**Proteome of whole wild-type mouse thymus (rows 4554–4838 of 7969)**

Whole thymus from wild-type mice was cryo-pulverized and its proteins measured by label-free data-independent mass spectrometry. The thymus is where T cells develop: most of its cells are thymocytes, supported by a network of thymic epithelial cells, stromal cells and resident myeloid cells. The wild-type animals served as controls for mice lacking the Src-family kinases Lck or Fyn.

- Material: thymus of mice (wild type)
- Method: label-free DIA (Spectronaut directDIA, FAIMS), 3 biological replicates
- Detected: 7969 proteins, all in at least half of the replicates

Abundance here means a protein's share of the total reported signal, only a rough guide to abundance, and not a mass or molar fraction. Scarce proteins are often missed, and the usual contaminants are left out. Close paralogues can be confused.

4554. Cog6 | 11 ppm
4555. Uhrf2 | 11 ppm
4556. Pgghg | 11 ppm
4557. Mgat1 | 11 ppm
4558. Cenpv | 11 ppm
4559. Atpaf2 | 11 ppm
4560. Spen | 11 ppm
4561. Atg16l1 | 10 ppm
4562. Vps72 | 10 ppm
4563. Trim24 | 10 ppm
4564. Rusf1 | 10 ppm
4565. Ntpcr | 10 ppm
4566. Shtn1 | 10 ppm
4567. Rpp38 | 10 ppm
4568. Gpsm3 | 10 ppm
4569. Mtmr1 | 10 ppm
4570. Pik3r5 | 10 ppm
4571. Ccdc88c | 10 ppm
4572. Cdc27 | 10 ppm
4573. Tppp3 | 10 ppm
4574. Men1 | 10 ppm
4575. Tbc1d2b | 10 ppm
4576. Vps39 | 10 ppm
4577. Pgs1 | 10 ppm
4578. Phf10 | 10 ppm
4579. Atp6v0a2 | 10 ppm
4580. Susd2 | 10 ppm
4581. Cyba | 10 ppm
4582. Ndufs5 | 10 ppm
4583. Cnot7 | 10 ppm
4584. Iqsec1 | 10 ppm
4585. Taf12 | 10 ppm
4586. Itga4 | 10 ppm
4587. Myo9a | 10 ppm
4588. Ntan1 | 10 ppm
4589. Cwf19l2 | 10 ppm
4590. Vti1a | 10 ppm
4591. Hdac10 | 10 ppm
4592. Map4k4 | 10 ppm
4593. Fermt2 | 10 ppm
4594. Pus3 | 10 ppm
4595. Mmaa | 10 ppm
4596. Hmgcs2 | 10 ppm
4597. Setd2 | 10 ppm
4598. Ncoa3 | 10 ppm
4599. Pde6d | 10 ppm
4600. Spty2d1 | 10 ppm
4601. Triobp | 10 ppm
4602. Cog4 | 10 ppm
4603. Pip5k1a | 10 ppm
4604. Eef1a2 | 10 ppm
4605. Dhx58 | 10 ppm
4606. Wwp2 | 10 ppm
4607. Ttf1 | 10 ppm
4608. Galt | 10 ppm
4609. Castor1 | 10 ppm
4610. Klhl9 | 10 ppm
4611. Glcci1 | 10 ppm
4612. Ttc27 | 10 ppm
4613. Ifngr1 | 10 ppm
4614. Fbxl20 | 10 ppm
4615. Map2k7 | 10 ppm
4616. Fndc3a | 10 ppm
4617. Znf280c | 10 ppm
4618. Ripor1 | 10 ppm
4619. Mrps31 | 10 ppm
4620. Vars2 | 10 ppm
4621. Actr5 | 10 ppm
4622. Rgs3 | 10 ppm
4623. Siae | 10 ppm
4624. Akap10 | 10 ppm
4625. Acsf3 | 10 ppm
4626. Coq8b | 10 ppm
4627. Haus4 | 10 ppm
4628. Atp8a1 | 10 ppm
4629. Gla | 10 ppm
4630. Fam83h | 10 ppm
4631. Tbl1xr1 | 10 ppm
4632. Txlng | 10 ppm
4633. Cxcl12 | 10 ppm
4634. Rabgef1 | 10 ppm
4635. Cd27 | 10 ppm
4636. Malt1 | 10 ppm
4637. B3glct | 10 ppm
4638. Rabggtb | 10 ppm
4639. Ergic2 | 10 ppm
4640. Nfatc2 | 10 ppm
4641. Ell | 10 ppm
4642. Med24 | 9.9 ppm
4643. Itpk1 | 9.9 ppm
4644. Mtnd5 | 9.9 ppm
4645. Als2 | 9.9 ppm
4646. Nktr | 9.9 ppm
4647. Q9D7E4, UPF0449 protein C19orf25 homolog | 9.9 ppm
4648. Arhgef17 | 9.9 ppm
4649. Il6st | 9.9 ppm
4650. Serpina3n | 9.9 ppm
4651. Nbea | 9.9 ppm
4652. Ppp4r3b | 9.9 ppm
4653. C2cd5 | 9.9 ppm
4654. Bcl10 | 9.9 ppm
4655. Kat8 | 9.9 ppm
4656. Patl1 | 9.9 ppm
4657. Arsb | 9.9 ppm
4658. Kif3b | 9.9 ppm
4659. Trim65 | 9.8 ppm
4660. Znf281 | 9.8 ppm
4661. Cd151 | 9.8 ppm
4662. Gp2 | 9.8 ppm
4663. Kat6a | 9.8 ppm
4664. Cept1 | 9.8 ppm
4665. Clcc1 | 9.8 ppm
4666. Actr8 | 9.8 ppm
4667. Pcolce | 9.8 ppm
4668. Cxxc5 | 9.8 ppm
4669. Isoc2b | 9.8 ppm
4670. Gstk1 | 9.8 ppm
4671. Lrrc1 | 9.8 ppm
4672. Trim32 | 9.8 ppm
4673. Med6 | 9.8 ppm
4674. Galnt7 | 9.8 ppm
4675. Cybb | 9.8 ppm
4676. Ythdc1 | 9.8 ppm
4677. Tha1 | 9.8 ppm
4678. Diras2 | 9.8 ppm
4679. Mfn2 | 9.8 ppm
4680. Cdh4 | 9.8 ppm
4681. Ccdc90b | 9.8 ppm
4682. Rbm45 | 9.7 ppm
4683. Uri1 | 9.7 ppm
4684. Neu2 | 9.7 ppm
4685. Ahnak2 | 9.7 ppm
4686. Rsbn1 | 9.7 ppm
4687. Ptdss2 | 9.7 ppm
4688. Helz | 9.7 ppm
4689. Ctbp2 | 9.7 ppm
4690. Taf2 | 9.7 ppm
4691. Uchl1 | 9.7 ppm
4692. Inf2 | 9.7 ppm
4693. Slc38a2 | 9.7 ppm
4694. Nsmce2 | 9.7 ppm
4695. Sirpa | 9.7 ppm
4696. Pecr | 9.7 ppm
4697. Plscr1 | 9.7 ppm
4698. Itgb7 | 9.7 ppm
4699. Prc1 | 9.7 ppm
4700. Aftph | 9.7 ppm
4701. Atg4b | 9.6 ppm
4702. Zng1 | 9.6 ppm
4703. Zftraf1 | 9.6 ppm
4704. Alkbh3 | 9.6 ppm
4705. Med27 | 9.6 ppm
4706. Rnf31 | 9.6 ppm
4707. Prmt7 | 9.6 ppm
4708. Efemp1 | 9.6 ppm
4709. Ythdc2 | 9.6 ppm
4710. Gripap1 | 9.6 ppm
4711. Gba2 | 9.6 ppm
4712. Thtpa | 9.6 ppm
4713. Rrn3 | 9.6 ppm
4714. Mipep | 9.6 ppm
4715. Cbx8 | 9.6 ppm
4716. Dipk2a | 9.6 ppm
4717. Natd1 | 9.6 ppm
4718. Jund | 9.6 ppm
4719. Mrpl16 | 9.6 ppm
4720. Cdkal1 | 9.5 ppm
4721. Tmem30a | 9.5 ppm
4722. Hspbap1 | 9.5 ppm
4723. Mrtfb | 9.5 ppm
4724. Abcb10 | 9.5 ppm
4725. Rer1 | 9.5 ppm
4726. Nmes1 | 9.5 ppm
4727. Phf14 | 9.5 ppm
4728. Nln | 9.5 ppm
4729. Gpalpp1 | 9.5 ppm
4730. Mmgt1 | 9.5 ppm
4731. Orm1 | 9.5 ppm
4732. Ttc9c | 9.5 ppm
4733. Tacc3 | 9.5 ppm
4734. Fam20b | 9.5 ppm
4735. Gabpb2 | 9.5 ppm
4736. DSCC1 | 9.5 ppm
4737. Rbmx2 | 9.5 ppm
4738. Chd2 | 9.4 ppm
4739. Smpdl3a | 9.4 ppm
4740. Adck1 | 9.4 ppm
4741. Ssh2 | 9.4 ppm
4742. Washc3 | 9.4 ppm
4743. Slc12a7 | 9.4 ppm
4744. Snupn | 9.4 ppm
4745. Fgd3 | 9.4 ppm
4746. Fsaf1 | 9.4 ppm
4747. Efr3a | 9.4 ppm
4748. Cdc45 | 9.4 ppm
4749. Fhit | 9.4 ppm
4750. Os9 | 9.3 ppm
4751. Rpap1 | 9.3 ppm
4752. Vwa1 | 9.3 ppm
4753. Mfap4 | 9.3 ppm
4754. Cd9 | 9.3 ppm
4755. Mapda | 9.3 ppm
4756. Erlin1 | 9.3 ppm
4757. Xpo6 | 9.3 ppm
4758. Brwd3 | 9.3 ppm
4759. Smg6 | 9.3 ppm
4760. Tbce | 9.3 ppm
4761. Papss2 | 9.3 ppm
4762. Elk4 | 9.3 ppm
4763. Aplp2 | 9.3 ppm
4764. Rai1 | 9.3 ppm
4765. Agap3 | 9.3 ppm
4766. Znfx1 | 9.3 ppm
4767. Slc15a4 | 9.3 ppm
4768. Steap4 | 9.3 ppm
4769. Lat | 9.3 ppm
4770. Sytl1 | 9.3 ppm
4771. Sco2 | 9.3 ppm
4772. Pard6g | 9.2 ppm
4773. Tbck | 9.2 ppm
4774. Chmp7 | 9.2 ppm
4775. Ythdf3 | 9.2 ppm
4776. Ncaph2 | 9.2 ppm
4777. Tmppe | 9.2 ppm
4778. Cox7a2l | 9.2 ppm
4779. Kras | 9.2 ppm
4780. Gtpbp8 | 9.2 ppm
4781. Acbd5 | 9.2 ppm
4782. Acot8 | 9.2 ppm
4783. Coq8a | 9.2 ppm
4784. Recql | 9.2 ppm
4785. Afdn | 9.2 ppm
4786. Chid1 | 9.2 ppm
4787. Mrpl1 | 9.2 ppm
4788. Mbnl2 | 9.2 ppm
4789. Brpf1 | 9.2 ppm
4790. Rad18 | 9.2 ppm
4791. Usf2 | 9.1 ppm
4792. Nudt19 | 9.1 ppm
4793. Myo1f | 9.1 ppm
4794. Nadk | 9.1 ppm
4795. Dmtn | 9.1 ppm
4796. Snip1 | 9.1 ppm
4797. Ifit3 | 9.1 ppm
4798. Mfge8 | 9.1 ppm
4799. Bcl2l14 | 9.1 ppm
4800. Cops7b | 9.1 ppm
4801. Haus6 | 9.1 ppm
4802. Sec24a | 9.1 ppm
4803. Orc4 | 9.1 ppm
4804. Vps50 | 9.1 ppm
4805. Col14a1 | 9.1 ppm
4806. Tmem165 | 9.1 ppm
4807. Ncor2 | 9.1 ppm
4808. Mllt1 | 9.1 ppm
4809. Eif4enif1 | 9.1 ppm
4810. Tbc1d5 | 9.1 ppm
4811. Limd1 | 9 ppm
4812. Pf4 | 9 ppm
4813. Serpine2 | 9 ppm
4814. Cobll1 | 9 ppm
4815. Arhgap18 | 9 ppm
4816. Map3k5 | 9 ppm
4817. Med12 | 9 ppm
4818. Synrg | 9 ppm
4819. Bub1b | 9 ppm
4820. Pitpnm1 | 9 ppm
4821. Apobr | 9 ppm
4822. Ptrh1 | 9 ppm
4823. Bloc1s1 | 9 ppm
4824. Tusc3 | 9 ppm
4825. Orc5 | 9 ppm
4826. Prkab1 | 9 ppm
4827. Ccnd3 | 9 ppm
4828. Mettl14 | 9 ppm
4829. Borcs7 | 9 ppm
4830. Coq4 | 9 ppm
4831. Gdpd1 | 8.9 ppm
4832. Rictor | 8.9 ppm
4833. Pnisr | 8.9 ppm
4834. Tarbp1 | 8.9 ppm
4835. Tdrp | 8.9 ppm
4836. Ttc39a | 8.9 ppm
4837. Stk3 | 8.9 ppm
4838. Fam136a | 8.9 ppm